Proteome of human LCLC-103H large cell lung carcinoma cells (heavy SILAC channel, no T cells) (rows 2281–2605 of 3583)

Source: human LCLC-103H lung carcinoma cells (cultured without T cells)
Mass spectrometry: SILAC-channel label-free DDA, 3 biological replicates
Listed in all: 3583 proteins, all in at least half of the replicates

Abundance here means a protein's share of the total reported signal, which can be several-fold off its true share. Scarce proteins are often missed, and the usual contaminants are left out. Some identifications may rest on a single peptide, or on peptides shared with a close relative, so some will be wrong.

2281. OS9 (Protein OS-9); 21 ppm
2282. ACAA1 (3-ketoacyl-CoA thiolase, peroxisomal); 20 ppm
2283. RNPEP (Aminopeptidase B); 20 ppm
2284. NUP88 (Nuclear pore complex protein Nup88); 20 ppm
2285. CD58 (Lymphocyte function-associated antigen 3); 20 ppm
2286. SCCPDH (Saccharopine dehydrogenase-like oxidoreductase); 20 ppm
2287. VAC14 (Protein VAC14 homolog); 20 ppm
2288. ATP6V0C (V-type proton ATPase 16 kDa proteolipid subunit c); 20 ppm
2289. TMF1 (TATA element modulatory factor); 20 ppm
2290. OSBP (Oxysterol-binding protein 1); 20 ppm
2291. TBCD (Tubulin-specific chaperone D); 20 ppm
2292. OGFR (Opioid growth factor receptor); 20 ppm
2293. HYI (Putative hydroxypyruvate isomerase); 20 ppm
2294. EPS8L2 (Epidermal growth factor receptor kinase substrate 8-like protein 2); 20 ppm
2295. SOAT1 (Sterol O-acyltransferase 1); 20 ppm
2296. TMEM205 (Transmembrane protein 205); 20 ppm
2297. NDUFAF4 (NADH dehydrogenase [ubiquinone] 1 alpha subcomplex assembly factor 4); 20 ppm
2298. IPO9 (Importin-9); 20 ppm
2299. LSM6 (U6 snRNA-associated Sm-like protein LSm6); 20 ppm
2300. DNAJC2 (DnaJ homolog subfamily C member 2); 20 ppm
2301. CTBP2 (C-terminal-binding protein 2); 20 ppm
2302. VPS28 (Vacuolar protein sorting-associated protein 28 homolog); 20 ppm
2303. TUBG1/TUBG2 (Tubulin gamma-1 chain); 19 ppm
2304. CAAP1 (Caspase activity and apoptosis inhibitor 1); 19 ppm
2305. IFT25 (Intraflagellar transport protein 25 homolog); 19 ppm
2306. SAP30BP (SAP30-binding protein); 19 ppm
2307. RIC8A (Chaperone Ric-8A); 19 ppm
2308. DAP (Death-associated protein 1); 19 ppm
2309. FECH (Ferrochelatase, mitochondrial); 19 ppm
2310. THOP1 (Thimet oligopeptidase); 19 ppm
2311. GABPA (GA-binding protein alpha chain); 19 ppm
2312. RMDN3 (Regulator of microtubule dynamics protein 3); 19 ppm
2313. NEDD8 (Ubiquitin-like protein NEDD8); 19 ppm
2314. ARHGAP29 (Rho GTPase-activating protein 29); 19 ppm
2315. SEC62 (Translocation protein SEC62); 19 ppm
2316. FLOT1 (Flotillin-1); 19 ppm
2317. EXOSC2 (Exosome complex component RRP4); 19 ppm
2318. SYNGR2 (Synaptogyrin-2); 19 ppm
2319. SUN1 (SUN domain-containing protein 1); 19 ppm, detected in 2 of 3
2320. SGPL1 (Sphingosine-1-phosphate lyase 1); 19 ppm
2321. CPT2 (Carnitine O-palmitoyltransferase 2, mitochondrial); 19 ppm
2322. DHX36 (ATP-dependent DNA/RNA helicase DHX36); 19 ppm
2323. DHX30 (ATP-dependent RNA helicase DHX30); 19 ppm
2324. UBE2A (Ubiquitin-conjugating enzyme E2 A); 19 ppm
2325. TERF2IP (Telomeric repeat-binding factor 2-interacting protein 1); 19 ppm
2326. AKT1S1 (Proline-rich AKT1 substrate 1); 19 ppm
2327. CCDC97 (Coiled-coil domain-containing protein 97); 19 ppm
2328. C2orf49 (Ashwin); 19 ppm
2329. NAGA (Alpha-N-acetylgalactosaminidase); 19 ppm
2330. TRIOBP (TRIO and F-actin-binding protein); 19 ppm
2331. TM9SF4 (Transmembrane 9 superfamily member 4); 19 ppm
2332. GFER (FAD-linked sulfhydryl oxidase ALR); 19 ppm
2333. MPHOSPH6 (M-phase phosphoprotein 6); 19 ppm
2334. CYP51A1 (Lanosterol 14-alpha demethylase); 18 ppm
2335. SELENOF (Selenoprotein F); 18 ppm
2336. SEC11A (Signal peptidase complex catalytic subunit SEC11A); 18 ppm
2337. YIPF3 (Protein YIPF3); 18 ppm
2338. ZFPL1 (Zinc finger protein-like 1); 18 ppm
2339. NUP85 (Nuclear pore complex protein Nup85); 18 ppm
2340. ATG3 (Ubiquitin-like-conjugating enzyme ATG3); 18 ppm
2341. OSTM1 (Osteopetrosis-associated transmembrane protein 1); 18 ppm
2342. USP10 (Ubiquitin carboxyl-terminal hydrolase 10); 18 ppm, detected in 2 of 3
2343. SIN3A (Paired amphipathic helix protein Sin3a); 18 ppm
2344. AMPH (Amphiphysin); 18 ppm
2345. EHD2 (EH domain-containing protein 2); 18 ppm
2346. ERBIN (Erbin); 18 ppm
2347. STAG2 (Cohesin subunit SA-2); 18 ppm
2348. SYMPK (Symplekin); 18 ppm
2349. MRPL14 (Large ribosomal subunit protein uL14m); 18 ppm
2350. TBL2 (Transducin beta-like protein 2); 18 ppm
2351. ATP5IF1 (ATPase inhibitor, mitochondrial); 18 ppm
2352. ACP2 (Lysosomal acid phosphatase); 18 ppm
2353. UTP4 (U3 small nucleolar RNA-associated protein 4 homolog); 18 ppm
2354. SMCHD1 (Structural maintenance of chromosomes flexible hinge domain-containing protein 1); 18 ppm
2355. F11R (Junctional adhesion molecule A); 18 ppm
2356. C11orf68 (UPF0696 protein C11orf68); 18 ppm
2357. FAH (Fumarylacetoacetase); 18 ppm
2358. MVK (Mevalonate kinase); 18 ppm
2359. SS18 (Protein SSXT); 18 ppm
2360. NUCKS1 (Nuclear ubiquitous casein and cyclin-dependent kinase substrate 1); 18 ppm
2361. FADD (FAS-associated death domain protein); 18 ppm
2362. TRMT1 (tRNA (guanine(26)-N(2))-dimethyltransferase); 18 ppm
2363. PPP6R3 (Serine/threonine-protein phosphatase 6 regulatory subunit 3); 18 ppm
2364. ECSIT (Evolutionarily conserved signaling intermediate in Toll pathway, mitochondrial); 18 ppm
2365. GSTT2B/GSTT2 (Glutathione S-transferase theta-2B); 18 ppm
2366. SNX8 (Sorting nexin-8); 18 ppm
2367. MRPL28 (Large ribosomal subunit protein bL28m); 18 ppm
2368. ATP6V1C1 (V-type proton ATPase subunit C 1); 18 ppm
2369. ELOF1 (Transcription elongation factor 1 homolog); 18 ppm
2370. PC (Pyruvate carboxylase, mitochondrial); 18 ppm
2371. MBD2 (Methyl-CpG-binding domain protein 2); 17 ppm
2372. RAB8B (Ras-related protein Rab-8B); 17 ppm
2373. THOC5 (THO complex subunit 5); 17 ppm
2374. CHRAC1 (Chromatin accessibility complex protein 1); 17 ppm
2375. EIF2B5 (Translation initiation factor eIF2B subunit epsilon); 17 ppm
2376. SRPK1 (SRSF protein kinase 1); 17 ppm
2377. TRIAP1 (TP53-regulated inhibitor of apoptosis 1); 17 ppm
2378. MIEN1 (Migration and invasion enhancer 1); 17 ppm
2379. NDUFA12 (NADH dehydrogenase [ubiquinone] 1 alpha subcomplex subunit 12); 17 ppm
2380. WRNIP1 (ATPase WRNIP1); 17 ppm, detected in 2 of 3
2381. EXOSC3 (Exosome complex component RRP40); 17 ppm
2382. AAMP (Angio-associated migratory cell protein); 17 ppm
2383. ATP2B1 (Plasma membrane calcium-transporting ATPase 1); 17 ppm
2384. MED15 (Mediator of RNA polymerase II transcription subunit 15); 17 ppm
2385. ATP5MJ (ATP synthase F(0) complex subunit j, mitochondrial); 17 ppm
2386. GNG5 (Guanine nucleotide-binding protein G(I)/G(S)/G(O) subunit gamma-5); 17 ppm, detected in 2 of 3
2387. MARCKSL1 (MARCKS-related protein); 17 ppm
2388. NOP10 (H/ACA ribonucleoprotein complex subunit 3); 17 ppm
2389. MRPS34 (Small ribosomal subunit protein mS34); 17 ppm
2390. MTX2 (Metaxin-2); 17 ppm
2391. PALS1 (Protein PALS1); 17 ppm
2392. LARP4B (La-related protein 4B); 17 ppm
2393. IRGQ (Immunity-related GTPase family Q protein); 17 ppm
2394. THOC2 (THO complex subunit 2); 17 ppm
2395. EXOC1 (Exocyst complex component 1); 17 ppm
2396. DERL1 (Derlin-1); 17 ppm
2397. PPP2R2A (Serine/threonine-protein phosphatase 2A 55 kDa regulatory subunit B alpha isoform); 17 ppm
2398. PRPSAP2 (Phosphoribosyl pyrophosphate synthase-associated protein 2); 17 ppm
2399. GCC1 (GRIP and coiled-coil domain-containing protein 1); 17 ppm
2400. EMC2 (ER membrane protein complex subunit 2); 17 ppm
2401. TRIP12 (E3 ubiquitin-protein ligase TRIP12); 17 ppm
2402. COX19 (Cytochrome c oxidase assembly protein COX19); 17 ppm
2403. TMEM256 (Transmembrane protein 256); 17 ppm
2404. TGOLN2 (Trans-Golgi network integral membrane protein 2); 16 ppm
2405. HIKESHI (Protein Hikeshi); 16 ppm
2406. CD151 (CD151 antigen); 16 ppm, detected in 2 of 3
2407. MRPL30 (Large ribosomal subunit protein uL30m); 16 ppm
2408. EIF1AD (Probable RNA-binding protein EIF1AD); 16 ppm
2409. ENOPH1 (Enolase-phosphatase E1); 16 ppm
2410. DCAF1 (DDB1- and CUL4-associated factor 1); 16 ppm
2411. THOC1 (THO complex subunit 1); 16 ppm
2412. MRPL19 (Large ribosomal subunit protein bL19m); 16 ppm
2413. ABHD11 (sn-1-specific diacylglycerol lipase ABHD11); 16 ppm
2414. AP3S1 (AP-3 complex subunit sigma-1); 16 ppm
2415. ADSL (Adenylosuccinate lyase); 16 ppm
2416. LANCL2 (LanC-like protein 2); 16 ppm
2417. RAB34 (Ras-related protein Rab-34); 16 ppm
2418. PRNP (Major prion protein); 16 ppm
2419. ARHGEF2 (Rho guanine nucleotide exchange factor 2); 16 ppm
2420. MED4 (Mediator of RNA polymerase II transcription subunit 4); 16 ppm
2421. CHMP4A (Charged multivesicular body protein 4a); 16 ppm
2422. DNAJC5 (DnaJ homolog subfamily C member 5); 16 ppm
2423. MRPL3 (Large ribosomal subunit protein uL3m); 16 ppm
2424. SMN1 (Survival motor neuron protein); 16 ppm
2425. NT5C (5'(3')-deoxyribonucleotidase, cytosolic type); 16 ppm
2426. HBS1L (HBS1-like protein); 16 ppm
2427. PCM1 (Pericentriolar material 1 protein); 16 ppm
2428. TNFAIP2 (Tumor necrosis factor alpha-induced protein 2); 16 ppm
2429. GNA11 (Guanine nucleotide-binding protein subunit alpha-11); 16 ppm
2430. CASP3 (Caspase-3); 16 ppm
2431. VKORC1L1 (Vitamin K epoxide reductase complex subunit 1-like protein 1); 16 ppm
2432. ATG7 (Ubiquitin-like modifier-activating enzyme ATG7); 16 ppm
2433. HGH1 (Protein HGH1 homolog); 16 ppm
2434. LANCL1 (Glutathione S-transferase LANCL1); 16 ppm
2435. SLTM (SAFB-like transcription modulator); 16 ppm
2436. GTF2A1 (Transcription initiation factor IIA subunit 1); 16 ppm
2437. IST1 (IST1 homolog); 16 ppm
2438. AP3D1 (AP-3 complex subunit delta-1); 16 ppm
2439. MBP (Myelin basic protein); 16 ppm
2440. CELF1 (CUGBP Elav-like family member 1); 16 ppm
2441. GYG1 (Glycogenin-1); 16 ppm
2442. DNAH5 (Dynein axonemal heavy chain 5); 16 ppm
2443. IQGAP2 (Ras GTPase-activating-like protein IQGAP2); 16 ppm
2444. SPN (Leukosialin); 15 ppm
2445. EDC3 (Enhancer of mRNA-decapping protein 3); 15 ppm
2446. MRPS9 (Small ribosomal subunit protein uS9m); 15 ppm
2447. JUNB (Transcription factor JunB); 15 ppm
2448. MT-ATP6 (ATP synthase F(0) complex subunit a); 15 ppm
2449. DENND4C (DENN domain-containing protein 4C); 15 ppm
2450. TAX1BP3 (Tax1-binding protein 3); 15 ppm
2451. GTF2E1 (General transcription factor IIE subunit 1); 15 ppm
2452. VTI1A (Vesicle transport through interaction with t-SNAREs homolog 1A); 15 ppm
2453. DPF2 (Zinc finger protein ubi-d4); 15 ppm
2454. TMCO1 (Calcium load-activated calcium channel); 15 ppm
2455. LSM1 (U6 snRNA-associated Sm-like protein LSm1); 15 ppm
2456. MRPL52 (Large ribosomal subunit protein mL52); 15 ppm
2457. STRBP (Spermatid perinuclear RNA-binding protein); 15 ppm, detected in 2 of 3
2458. TRIP6 (Thyroid receptor-interacting protein 6); 15 ppm
2459. LIPA (Lysosomal acid lipase/cholesteryl ester hydrolase); 15 ppm
2460. PIGS (GPI-anchor transamidase component PIGS); 15 ppm
2461. COMMD6 (COMM domain-containing protein 6); 15 ppm
2462. ZMPSTE24 (CAAX prenyl protease 1 homolog); 15 ppm
2463. MTHFD2 (Bifunctional methylenetetrahydrofolate dehydrogenase/cyclohydrolase, mitochondrial); 15 ppm
2464. PELO (Protein pelota homolog); 15 ppm
2465. PCBP3 (Poly(rC)-binding protein 3); 15 ppm
2466. MICAL2 ([F-actin]-monooxygenase MICAL2); 15 ppm
2467. GGT1/GGT3P/GGT2P (Glutathione hydrolase 1 proenzyme); 15 ppm
2468. HSPA2 (Heat shock-related 70 kDa protein 2); 15 ppm
2469. DNAJB12 (DnaJ homolog subfamily B member 12); 15 ppm, detected in 2 of 3
2470. GMFG (Glia maturation factor gamma); 15 ppm
2471. YME1L1 (ATP-dependent zinc metalloprotease YME1L1); 15 ppm
2472. TMA16 (Translation machinery-associated protein 16); 15 ppm
2473. PBXIP1 (Pre-B-cell leukemia transcription factor-interacting protein 1); 15 ppm
2474. DYNLT1 (Dynein light chain Tctex-type 1); 15 ppm
2475. ARL1 (ADP-ribosylation factor-like protein 1); 15 ppm
2476. LSM7 (U6 snRNA-associated Sm-like protein LSm7); 15 ppm, detected in 2 of 3
2477. LUC7L (Putative RNA-binding protein Luc7-like 1); 15 ppm
2478. NOL3 (Nucleolar protein 3); 15 ppm
2479. FHL3 (Four and a half LIM domains protein 3); 15 ppm
2480. SYNE2 (Nesprin-2); 15 ppm, detected in 2 of 3
2481. TXN2 (Thioredoxin, mitochondrial); 15 ppm
2482. VPS11 (Vacuolar protein sorting-associated protein 11 homolog); 15 ppm, detected in 2 of 3
2483. PPAN (Suppressor of SWI4 1 homolog); 15 ppm
2484. IMUP (Immortalization up-regulated protein); 15 ppm
2485. NIT1 (Deaminated glutathione amidase); 15 ppm
2486. FKBP15 (FK506-binding protein 15); 15 ppm
2487. DNAJC3 (DnaJ homolog subfamily C member 3); 15 ppm
2488. CMC2 (COX assembly mitochondrial protein 2 homolog); 15 ppm
2489. STAM2 (Signal transducing adapter molecule 2); 14 ppm
2490. UBL7 (Ubiquitin-like protein 7); 14 ppm
2491. WASH3P/WASH2P/WASHC1/… (Putative WAS protein family homolog 3); 14 ppm, detected in 2 of 3
2492. MRPL47 (Large ribosomal subunit protein uL29m); 14 ppm
2493. ERGIC3 (Endoplasmic reticulum-Golgi intermediate compartment protein 3); 14 ppm
2494. SSU72 (RNA polymerase II subunit A C-terminal domain phosphatase SSU72); 14 ppm
2495. ARMT1 (Damage-control phosphatase ARMT1); 14 ppm
2496. TOM1 (Target of Myb1 membrane trafficking protein); 14 ppm
2497. RBCK1 (RanBP-type and C3HC4-type zinc finger-containing protein 1); 14 ppm
2498. CEP43 (Centrosomal protein 43); 14 ppm
2499. CENPF (Centromere protein F); 14 ppm, detected in 2 of 3
2500. BST2 (Bone marrow stromal antigen 2); 14 ppm
2501. NDUFB1 (NADH dehydrogenase [ubiquinone] 1 beta subcomplex subunit 1); 14 ppm, detected in 2 of 3
2502. POLB (DNA polymerase beta); 14 ppm
2503. FBXL18 (F-box/LRR-repeat protein 18); 14 ppm
2504. TACO1 (Translational activator of cytochrome c oxidase 1); 14 ppm
2505. CWC27 (Spliceosome-associated protein CWC27 homolog); 14 ppm
2506. COX7A2L (Cytochrome c oxidase subunit 7A2-like, mitochondrial); 14 ppm, detected in 2 of 3
2507. HSPA14 (Heat shock 70 kDa protein 14); 14 ppm
2508. TRIP13 (Pachytene checkpoint protein 2 homolog); 14 ppm
2509. NCAM1 (Neural cell adhesion molecule 1); 14 ppm
2510. DDX3Y (ATP-dependent RNA helicase DDX3Y); 14 ppm
2511. UBXN4 (UBX domain-containing protein 4); 14 ppm
2512. RABGGTB (Geranylgeranyl transferase type-2 subunit beta); 14 ppm
2513. ELOVL5 (Very long chain fatty acid elongase 5); 14 ppm
2514. EIF2B1 (Translation initiation factor eIF2B subunit alpha); 14 ppm
2515. JMJD6 (Bifunctional arginine demethylase and lysyl-hydroxylase JMJD6); 14 ppm
2516. MTX1 (Metaxin-1); 14 ppm
2517. MRPS28 (Small ribosomal subunit protein bS1m); 14 ppm
2518. F3 (Tissue factor); 14 ppm
2519. KDSR (3-ketodihydrosphingosine reductase); 14 ppm
2520. GSDMD (Gasdermin-D); 14 ppm
2521. MRPL37 (Large ribosomal subunit protein mL37); 14 ppm
2522. ARMC1 (Armadillo repeat-containing protein 1); 14 ppm
2523. AP2S1 (AP-2 complex subunit sigma); 14 ppm
2524. SMC2 (Structural maintenance of chromosomes protein 2); 14 ppm
2525. STX16 (Syntaxin-16); 14 ppm
2526. GUK1 (Guanylate kinase); 14 ppm
2527. CSNK2A2 (Casein kinase II subunit alpha'); 14 ppm
2528. NDUFC2/NDUFC2-KCTD14 (NADH dehydrogenase [ubiquinone] 1 subunit C2); 14 ppm, detected in 2 of 3
2529. DHX38 (Pre-mRNA-splicing factor ATP-dependent RNA helicase PRP16); 14 ppm
2530. PRXL2A (Peroxiredoxin-like 2A); 14 ppm
2531. GOSR2 (Golgi SNAP receptor complex member 2); 14 ppm
2532. LAMTOR2 (Ragulator complex protein LAMTOR2); 14 ppm
2533. GAGE12J/GAGE6/GAGE5/… (G antigen 12J); 14 ppm, detected in 2 of 3
2534. EMC10 (ER membrane protein complex subunit 10); 13 ppm
2535. GON7 (EKC/KEOPS complex subunit GON7); 13 ppm
2536. TSNAX (Translin-associated protein X); 13 ppm
2537. HACL1 (2-hydroxyacyl-CoA lyase 1); 13 ppm
2538. DNAJB2 (DnaJ homolog subfamily B member 2); 13 ppm
2539. HAT1 (Histone acetyltransferase type B catalytic subunit); 13 ppm
2540. PREB (Guanine nucleotide-exchange factor SEC12); 13 ppm
2541. AKAP13 (A-kinase anchor protein 13); 13 ppm
2542. FAM114A2 (Protein FAM114A2); 13 ppm
2543. TAF10 (Transcription initiation factor TFIID subunit 10); 13 ppm
2544. THYN1 (Thymocyte nuclear protein 1); 13 ppm
2545. MTFR1L (Mitochondrial fission regulator 1-like); 13 ppm
2546. SDF2L1 (Stromal cell-derived factor 2-like protein 1); 13 ppm
2547. GOLT1B (Vesicle transport protein GOT1B); 13 ppm
2548. CEBPB (CCAAT/enhancer-binding protein beta); 13 ppm
2549. PAGE2/PAGE2B (P antigen family member 2); 13 ppm
2550. DOHH (Deoxyhypusine hydroxylase); 13 ppm
2551. TMEM126A (Transmembrane protein 126A); 13 ppm
2552. MRPS2 (Small ribosomal subunit protein uS2m); 13 ppm
2553. CCDC51 (Mitochondrial potassium channel); 13 ppm
2554. OSTC (Oligosaccharyltransferase complex subunit OSTC); 13 ppm
2555. GYPC (Glycophorin-C); 13 ppm
2556. AAR2 (Protein AAR2 homolog); 13 ppm
2557. CUL4B (Cullin-4B); 13 ppm
2558. SUPT4H1 (Transcription elongation factor SPT4); 13 ppm
2559. PAK1IP1 (p21-activated protein kinase-interacting protein 1); 13 ppm
2560. TACSTD2 (Tumor-associated calcium signal transducer 2); 13 ppm
2561. GCDH (Glutaryl-CoA dehydrogenase, mitochondrial); 13 ppm, detected in 2 of 3
2562. PPP4C (Serine/threonine-protein phosphatase 4 catalytic subunit); 13 ppm
2563. NCOA5 (Nuclear receptor coactivator 5); 13 ppm
2564. CDC42EP4 (Cdc42 effector protein 4); 13 ppm
2565. MBD3 (Methyl-CpG-binding domain protein 3); 13 ppm
2566. CDC26 (Anaphase-promoting complex subunit CDC26); 13 ppm
2567. GUSB (Beta-glucuronidase); 13 ppm
2568. NELFCD (Negative elongation factor C/D); 13 ppm
2569. ACY1 (Aminoacylase-1); 13 ppm
2570. G6PC3 (Glucose-6-phosphatase 3); 13 ppm, detected in 2 of 3
2571. SERPINE2 (Glia-derived nexin); 13 ppm
2572. RANBP3 (Ran-binding protein 3); 13 ppm
2573. PPP1R11 (E3 ubiquitin-protein ligase PPP1R11); 13 ppm, detected in 2 of 3
2574. PTK7 (Inactive tyrosine-protein kinase 7); 13 ppm
2575. RP2 (Protein XRP2); 13 ppm
2576. VRK1 (Serine/threonine-protein kinase VRK1); 13 ppm
2577. SUPT6H (Transcription elongation factor SPT6); 13 ppm
2578. OSBPL8 (Oxysterol-binding protein-related protein 8); 13 ppm
2579. PRPSAP1 (Phosphoribosyl pyrophosphate synthase-associated protein 1); 13 ppm
2580. NUP37 (Nucleoporin Nup37); 13 ppm
2581. LRBA (Lipopolysaccharide-responsive and beige-like anchor protein); 13 ppm
2582. DMD (Dystrophin); 13 ppm
2583. FKBP5 (Peptidyl-prolyl cis-trans isomerase FKBP5); 13 ppm
2584. ATP6V1H (V-type proton ATPase subunit H); 13 ppm
2585. ARL6IP4 (ADP-ribosylation factor-like protein 6-interacting protein 4); 13 ppm, detected in 2 of 3
2586. MDC1 (Mediator of DNA damage checkpoint protein 1); 13 ppm
2587. FXR2 (RNA-binding protein FXR2); 13 ppm, detected in 2 of 3
2588. TIGAR (Fructose-2,6-bisphosphatase TIGAR); 13 ppm
2589. H0YC42 (Tumor protein D52); 13 ppm
2590. POLR2D (DNA-directed RNA polymerase II subunit RPB4); 13 ppm
2591. EXOSC8 (Exosome complex component RRP43); 12 ppm
2592. TSG101 (Tumor susceptibility gene 101 protein); 12 ppm
2593. DDX20 (Probable ATP-dependent RNA helicase DDX20); 12 ppm
2594. DCTD (Deoxycytidylate deaminase); 12 ppm
2595. GIPC1 (PDZ domain-containing protein GIPC1); 12 ppm, detected in 2 of 3
2596. TRNT1 (CCA tRNA nucleotidyltransferase 1, mitochondrial); 12 ppm
2597. BTN2A1 (Butyrophilin subfamily 2 member A1); 12 ppm
2598. CORO1A (Coronin-1A); 12 ppm
2599. RUFY1 (RUN and FYVE domain-containing protein 1); 12 ppm
2600. WASHC3 (WASH complex subunit 3); 12 ppm
2601. ABI2 (Abl interactor 2); 12 ppm
2602. SREK1 (Splicing regulatory glutamine/lysine-rich protein 1); 12 ppm, detected in 2 of 3
2603. JUN (Transcription factor Jun); 12 ppm
2604. NOL7 (U3 small nucleolar RNA-associated protein NOL7); 12 ppm, detected in 2 of 3
2605. TACC1 (Transforming acidic coiled-coil-containing protein 1); 12 ppm